**TIAM1 Rho guanine nucleotide exchange factor TIAM1 in Homo sapiens**

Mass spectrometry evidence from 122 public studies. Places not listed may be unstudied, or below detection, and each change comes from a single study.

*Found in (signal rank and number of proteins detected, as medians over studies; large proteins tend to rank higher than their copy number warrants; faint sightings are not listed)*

hCMEC/D3 cells [no. 350 of 3200 (1 study)]
cerebellar cortex [no. 560 of 1500 (1 study)]
OE19 cells [no. 1300 of 3200 (1 study)]
midbrain organoids [no. 1900 of 6300 (1 study)]
white matter [no. 2000 of 6900 (1 study)]
prefrontal cortex [no. 2200 of 8500 (1 study)]
cerebellum [no. 1600 of 3700 (5 studies, 940 to 1900)]
MDA-MB-468 cells [no. 2800 of 11000 (1 study)]
dentate gyrus [no. 1900 of 4900 (1 study)]
LP-1 cells [no. 2600 of 8100 (1 study)]
OECM-1 cells [no. 2500 of 6700 (1 study)]
T cells [no. 2000 of 4000 (1 study)]
CD4+ CAR-T cells [no. 2300 of 5100 (1 study)]
skin-derived mast cells [no. 2100 of 4100 (1 study)]
iPSC-derived microglia [no. 2700 of 6700 (2 studies, 1900 to 3500)]
UT-7 cells [no. 2600 of 5900 (1 study)]
monocytes [no. 1800 of 2800 (1 study)]
mature monocyte-derived dendritic cells [no. 2100 of 3800 (1 study)]
esophagus [no. 2400 of 4700 (2 studies, 1100 to 3700)]
monocytes (Homo sapiens with Zika virus) [no. 1900 of 2800 (1 study)]
KG-1a cells [no. 2800 of 6000 (1 study)]
MAST109 cells [no. 3400 of 8700 (1 study)]
naive T cells [no. 2700 of 5400 (1 study)]
monocyte-derived mature dendritic cells [no. 2400 of 3900 (1 study)]
monocyte-derived mature dendritic cells (Homo sapiens with Human alphaherpesvirus 1) [no. 2400 of 3900 (1 study)]
CA1 region of hippocampus [no. 2800 of 5300 (1 study)]
A375 cells [no. 3600 of 9000 (1 study)]
GSC456 glioblastoma stem cells [no. 3200 of 7000 (1 study)]
KCNR cells [no. 3700 of 8700 (1 study)]
mature monocyte-derived dendritic cells (Homo sapiens with human herpesvirus 2) [no. 2500 of 3800 (1 study)]
Mast97 cells [no. 3800 of 8700 (1 study)]
mature monocyte-derived dendritic cells (Homo sapiens with human herpesvirus 1) [no. 2500 of 3800 (1 study)]
memory T cells [no. 3100 of 5500 (1 study)]
SH-SY5Y cells [no. 3400 of 6500 (3 studies, 2000 to 4400)]
SK-N-BE(2) cells [no. 2600 of 3800 (1 study)]
monocyte-derived mature dendritic cells (Homo sapiens with Human alphaherpesvirus 2) [no. 2600 of 3900 (1 study)]
MEG-01 cells [no. 3700 of 7400 (1 study)]
HT-29 cells [no. 3800 of 7500 (1 study)]
lentoid bodies [no. 4100 of 8700 (1 study)]
iPSC-derived astrocytes (Homo sapiens with JC polyomavirus) [no. 3900 of 7600 (1 study)]
HEK293 cells [no. 4100 of 8700 (5 studies, 3800 to 6300)]
Merkel cell carcinoma xenograft tumor (Homo sapiens with Mus musculus) [no. 4600 of 11000 (1 study)]
MD55A3 cells [no. 3900 of 7700 (1 study)]
MDA-MB-231 cells [no. 4400 of 9400 (3 studies, 4200 to 6400)]
2-cell embryo [no. 3600 of 6100 (1 study)]
NB1 cells [no. 4300 of 8300 (2 studies, 2600 to 6100)]
HCT116 cells [no. 4200 of 7600 (10 studies, middle half 3700 to 4600)]
temporal cortex [no. 3500 of 5300 (1 study)]
hippocampus [no. 3500 of 5300 (1 study)]
cerebral cortex [no. 3600 of 5600 (1 study)]
CD4+CCR6+ T cells [no. 3400 of 5000 (1 study)]
organotypic epidermis [no. 4000 of 6700 (1 study)]
Flp-In T-REx 293 cells [no. 4400 of 8300 (1 study)]
NCI-H929 cells [no. 4500 of 8500 (1 study)]
iPSC-derived neural cells [no. 4500 of 8300 (1 study)]
LM2 cells [no. 4200 of 7100 (1 study)]
skin organoid epidermis [no. 4200 of 7100 (1 study)]
HMC3 cells [no. 4600 of 8200 (1 study)]
HEK293T cells [no. 4600 of 8100 (3 studies, 3700 to 5100)]
CD4+ T cells [no. 4600 of 7700 (2 studies, 4400 to 4800)]
SK-MEL-28 cells [no. 5500 of 11000 (1 study)]
iPSC-derived neuronal cells [no. 4600 of 7600 (1 study)]
embryoid bodies [no. 5200 of 9500 (1 study)]
pancreatic islets [no. 4500 of 6900 (1 study)]
MM.1S cells [no. 5000 of 8300 (1 study)]
iPSC-derived midbrain progenitor cells [no. 4500 of 6700 (1 study)]
D283 Med cells [no. 5400 of 9600 (1 study)]
pancreatic tumor [no. 5000 of 7600 (1 study)]
induced pluripotent stem cells [no. 5100 of 8000 (3 studies, 5000 to 5200)]
iPSC-derived neurons [no. 5200 of 8200 (2 studies, 5000 to 5400)]
Jurkat cells [no. 5200 of 7700 (1 study)]
OPM-2 cells [no. 5300 of 8100 (1 study)]
U2OS cells [no. 5400 of 8300 (2 studies, 5100 to 5800)]
embryonic stem cells [no. 5800 of 9300 (2 studies, 5000 to 6600)]
foreskin fibroblasts [no. 5700 of 9000 (1 study)]
trophectoderm-like cells [no. 5700 of 8600 (1 study)]
BT-20 cells [no. 5500 of 8100 (1 study)]
Huh7 cells [no. 5900 of 9000 (2 studies, 5000 to 6800)]
1321N1 cells [no. 6500 of 11000 (1 study)]
iPSC-derived dopaminergic neurons [no. 6000 of 8800 (1 study)]
T-REx-293 cells [no. 6100 of 8900 (1 study)]
LS180 cells [no. 7000 of 11000 (1 study)]
iPSC-derived cardiomyocytes [no. 7100 of 11000 (1 study)]

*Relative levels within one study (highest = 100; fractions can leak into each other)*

embryoid bodies 100, embryonic stem cells 72, foreskin fibroblasts 57
TALL-104 cells 100, CCRF-HSB-2 cells 82, COG-LL-332h cells 71, MOLT-13 cells 57, down to COG-LL-356h cells 24

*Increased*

embryoid bodies vs iPSCs — embryoid bodies differentiated from human hi12 iPSCs vs human hi12 induced pluripotent stem cells — 1.6-fold (n=3)
embryoid body differentiation vs undifferentiated stem cells — embryoid bodies differentiated from human H9 embryonic stem cells vs human H9 embryonic stem cells — 1.4-fold (n=3)
embryoid body differentiation vs undifferentiated stem cells — embryoid bodies differentiated from human HS980 embryonic stem cells vs human HS980 embryonic stem cells — 1.5-fold (n=3)
chronic heat stress 39 °C for 1 day vs 37 °C, wild type — human HEK293T cells — 1.7-fold (n=3)
chronic heat stress 39 °C for 4 days vs 37 °C, wild type — human HEK293T cells — 1.5-fold (n=3)
Ngn2-induced neurons (18 days) vs hiPSCs — human hiPSC-derived Ngn2-induced neurons vs human hiPSCs — 4.9-fold (n=2)
chronic BRAF-inhibitor resistant vs parental, both DMSO-treated — human K029A melanoma cells — 3.4-fold (n=3)
CD44 siRNA knockdown vs control — human MDA-MB-231 breast cancer cells — 1.4-fold (n=3)
day 18 vs day 0 of neuronal induction, 2D culture — human ReNcell neural stem cells differentiated into neurons — 1.6-fold (n=2)
day 3 vs day 0 of neuronal induction, 3D culture — human ReNcell neural stem cells differentiated into neurons — 1.3-fold (n=2)
day 8 vs day 0 of neuronal induction, 3D culture — human ReNcell neural stem cells differentiated into neurons — 1.3-fold (n=2)
day 18 vs day 0 of neuronal induction, 3D culture — human ReNcell neural stem cells differentiated into neurons — 1.7-fold (n=2)
CPSF6 knockdown vs non-silencing control, both at 37 °C — human U-2 OS osteosarcoma cells — quantified only in CPSF6 KD 37 °C (n=4)

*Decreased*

CR-1-31-B (10 nM, 36 h) vs DMSO — human A375 melanoma cells — quantified only in A375 DMSO (n=4)
covalent PIN1 inhibitor CL41 vs DMSO — cultured human cells — 1.9-fold (n=2)
covalent PIN1 inhibitor CL71 vs DMSO — cultured human cells — 1.7-fold (n=2)
covalent PIN1 inhibitor CL74 vs DMSO — cultured human cells — 1.5-fold (n=2)
gefitinib-resistant HCC827/GR vs parental HCC827 — human HCC827 lung adenocarcinoma cells — quantified only in HCC827 parental (n=3)
BRG1 knockout after 8 months vs early time point — human HCT116 colorectal cancer cells — 1.8-fold (n=2)
auxin-induced UPF1 depletion (24 h) vs DMSO — human HCT116 cells with auxin-inducible degron-tagged UPF1 — 1.6-fold (n=4)
FOXRED1 knockout vs wild type — human HEK293T cells — 1.6-fold (n=3)
RSL3 vs vehicle (DMSO) — human HT-1080 fibrosarcoma cells — 1.3-fold (n=3)
day 4 vs day 0 of neuronal differentiation — H9 human embryonic stem cells differentiating into induced neurons by NGN2 induction — 1.6-fold (n=2)
day 8 vs day 0 of neuronal differentiation — H9 human embryonic stem cells differentiating into induced neurons by NGN2 induction — 1.4-fold (n=2)
day 10 vs day 0 of neuronal differentiation — H9 human embryonic stem cells differentiating into induced neurons by NGN2 induction — 1.4-fold (n=2)
day 12 vs day 0 of neuronal differentiation — H9 human embryonic stem cells differentiating into induced neurons by NGN2 induction — 1.4-fold (n=2)
pitavastatin plus GGPP vs pitavastatin alone, in BRAF-inhibitor resistant cells — human K029A melanoma cells — 1.3-fold (n=3)
CAF-induced MDSC vs immature dendritic cells — monocyte-derived myeloid cells from healthy human blood donors — 1.5-fold (n=3)
CTCF degradation by IAA (24 h) vs untreated — human SEM B-cell acute lymphoblastic leukemia cells carrying an auxin-inducible degron on CTCF — 1.4-fold (n=3)
CTCF degradation by IAA (48 h) vs untreated — human SEM B-cell acute lymphoblastic leukemia cells carrying an auxin-inducible degron on CTCF — 1.5-fold (n=3)
differentiation for 10 days vs undifferentiated, wild type — human SH-SY5Y neuroblastoma cells — 1.6-fold (n=3)
VZV infection (48 h) vs uninfected — human SK-N-BE2 neuroblastoma cells — 1.6-fold (n=12)
VZV infection (22 h) vs uninfected — human SK-N-BE2 neuroblastoma cells — 1.9-fold (n=4)
VZV infection (30 h) vs uninfected — human SK-N-BE2 neuroblastoma cells — 1.9-fold (n=4)

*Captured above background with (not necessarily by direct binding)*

wild-type KRAS PhastID pull-down vs no-bait control — PhastID proximity-labeling streptavidin pull-downs from human A549 cells — quantified only in KRAS WT bait (n=3)
KRAS G12C PhastID pull-down vs no-bait control — PhastID proximity-labeling streptavidin pull-downs from human A549 cells — quantified only in KRAS G12C bait (n=3)
Kir2.1 wild-type BioID vs transmembrane control BioID — BirA*-FLAG bait BioID streptavidin pull-downs from human Flp-In T-REx 293 cells — quantified only in Kir2.1 WT (n=3)
LYN-miniTurbo pull-down vs GFP-miniTurbo, both DMSO — streptavidin pull-downs of miniTurbo proximity labelling in human Flp-In T-REx 293 cells — 5.6-fold (n=3)
TurboID-RNF10 (24 h) pull-down vs TurboID-eGFP (6 h induction) pull-down — streptavidin pull-downs of biotinylated proteins from human HEK293 Flp-In cells expressing TurboID-RNF10 vs streptavidin pull-downs of biotinylated proteins from human HEK293 Flp-In cells expressing TurboID-eGFP — 5-fold (n=3)
miniTurbo-CSNK1G1 (30 min biotin) vs miniTurbo-V5 alone (60 min biotin) — streptavidin pull-downs from human HEK293T cells — quantified only in CK1γ1 bait (n=3)
miniTurbo-CSNK1G3 (30 min biotin) vs miniTurbo-V5 alone (60 min biotin) — streptavidin pull-downs from human HEK293T cells — quantified only in CK1γ3 bait (n=3)

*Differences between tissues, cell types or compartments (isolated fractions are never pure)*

nucleus vs cytosol, resting cells — Homo sapiens CD4+ T cells — 2.6-fold lower (n=3)
membrane/organelle fraction vs cytosol, resting cells — Homo sapiens CD4+ T cells — 1.8-fold lower (n=3)

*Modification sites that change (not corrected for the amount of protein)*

S1020 phosphorylation (Q13009): 10% serum (10 min) vs untreated — human cardiac myocytes (HCM) in culture — 2.7-fold higher (n=4)
S1407 phosphorylation (Q13009): 10% serum (10 min) vs untreated — human BT-474 cells — 2.8-fold lower (n=4)
S1437 phosphorylation (Q13009): SCF (8 min) vs untreated — human skin-derived mast cells cultured from skin — 3.3-fold higher (n=3)
S1437 phosphorylation (Q13009): SCF (30 min) vs untreated — human skin-derived mast cells cultured from skin — 3.4-fold higher (n=3)
S1437 phosphorylation (Q13009): SCF (8 min) vs untreated — human skin-derived mast cells cultured from foreskin tissue — 3.4-fold higher (n=3)
S1437 phosphorylation (Q13009): SCF (30 min) vs untreated — human skin-derived mast cells cultured from foreskin tissue — 3.4-fold higher (n=3)
S1466 phosphorylation (Q13009): 10% serum (10 min) vs untreated — human cardiac myocytes (HCM) in culture — 2.6-fold lower (n=4)
S1466 phosphorylation (Q13009): MRTX1257 (24 h) vs DMSO — human NCI-H358 lung cancer cells — 1.6-fold lower (n=4)
S1466 phosphorylation (Q13009): 10% serum (10 min) vs untreated — human ML-1 cells — 1.7-fold lower (n=4)
S1534 phosphorylation (Q13009): 30 min anti-IgM stimulation vs unstimulated, both with DMSO solvent — human BL-2 Burkitt lymphoma cells — 1.4-fold higher (n=2)
S164 phosphorylation (Q13009): 10% serum (10 min) vs untreated — human cardiac myocytes (HCM) in culture — 3.2-fold higher (n=4)
S164 phosphorylation (Q13009): SCF (8 min) vs untreated — human skin-derived mast cells cultured from skin — 3-fold higher (n=3)
S231 phosphorylation (Q13009): MRTX1257 (24 h) vs DMSO — human NCI-H358 lung cancer cells — 1.3-fold lower (n=4)
S231 phosphorylation (Q13009): MRTX1257 (72 h) vs DMSO — human NCI-H358 lung cancer cells — 1.8-fold lower (n=4)
S231 phosphorylation (Q13009): activation for 15 min vs unstimulated — human Jurkat T cells — 1.7-fold lower (n=3)
S231 phosphorylation (Q13009): activation for 6 h vs unstimulated — human Jurkat T cells — 1.7-fold lower (n=3)
S231 phosphorylation (Q13009): okadaic acid vs untreated — human retinal pigment epithelial cells — 1.4-fold lower (n=3)
S231 phosphorylation (Q13009): 4 days vs 0 min of differentiation — human pluripotent stem cells differentiating into cerebral organoids — 1.4-fold higher (n=4)
S231 phosphorylation (Q13009): 8 days vs 0 min of differentiation — human pluripotent stem cells differentiating into cerebral organoids — 1.5-fold higher (n=4)
S284 phosphorylation (Q13009): 10% serum (10 min) vs untreated — human HaCaT cells — 21-fold lower (n=4)
S29 and/or S33 phosphorylation (Q13009): CT45 siRNA vs control siRNA, untreated — human 59M ovarian cancer cells — 2-fold higher (n=4)
S311 phosphorylation (Q13009): 10% serum (10 min) vs untreated — human ML-1 cells — 15-fold higher (n=4)
S358 phosphorylation (Q13009): MRTX1257 (24 h) vs DMSO — human NCI-H358 lung cancer cells — 1.3-fold lower (n=4)
S358 phosphorylation (Q13009): MRTX1257 (72 h) vs DMSO — human NCI-H358 lung cancer cells — 2-fold lower (n=4)
S358 phosphorylation (Q13009): DYRK1B-SFB overexpression (doxycycline, 36 h) vs DYRK1B control line — human RPE1 epithelial cells — 1.6-fold lower (n=2)
S695 phosphorylation (Q13009): 4 days vs 0 min of differentiation — human pluripotent stem cells differentiating into cerebral organoids — 1.6-fold higher (n=4)
S695 phosphorylation (Q13009): 8 days vs 0 min of differentiation — human pluripotent stem cells differentiating into cerebral organoids — 1.8-fold higher (n=4)
S711 phosphorylation (Q13009): 10% serum (10 min) vs untreated — human ML-1 cells — 2.8-fold higher (n=4)
S726 phosphorylation (Q13009): 10% serum (10 min) vs untreated — human BT-474 cells — 2.1-fold lower (n=4)
S726 phosphorylation (Q13009): 10% serum (10 min) vs untreated — human cardiac myocytes (HCM) in culture — 4.7-fold lower (n=4)
S726 phosphorylation (Q13009): 10% serum (10 min) vs untreated — human DLD-1 cells — 6.5-fold lower (n=4)
S726 phosphorylation (Q13009): 10% serum (10 min) vs untreated — human HaCaT cells — 5.7-fold lower (n=4)
S726 phosphorylation (Q13009): tamoxifen-resistant (TAMR) vs parental, both serum-starved and unstimulated — human MCF7 breast cancer cells — 4.9-fold lower (n=3)
S726 phosphorylation (Q13009): 10% serum (10 min) vs untreated — human ML-1 cells — 110-fold lower (n=4)
S726 phosphorylation (Q13009): IGF-1 (10 nM, 15 min) vs unstimulated — human SH-SY5Y neuroblastoma cells, serum-starved for 4 h — 1.6-fold lower (n=6)
S726 phosphorylation (Q13009): 1Ins analog (10 nM, 15 min) vs unstimulated — human SH-SY5Y neuroblastoma cells, serum-starved for 4 h — 1.6-fold lower (n=6)
T1405 phosphorylation (Q13009): 10% serum (10 min) vs untreated — human BT-474 cells — 4.5-fold lower (n=4)
T1456 phosphorylation (Q13009): 10% serum (10 min) vs untreated — human BT-474 cells — 8.8-fold lower (n=4)
T1456 phosphorylation (Q13009): Humanin (200 nM, 12 h) vs untreated — patient-derived glioblastoma stem-like cells grown in culture — 2.7-fold higher (n=3)
T319 phosphorylation (Q13009): 8 days vs 0 min of differentiation — human pluripotent stem cells differentiating into cerebral organoids — 1.3-fold higher (n=4)
Y236 phosphorylation (Q13009): MRTX1257 (72 h) vs DMSO — human NCI-H358 lung cancer cells — 1.8-fold lower (n=4)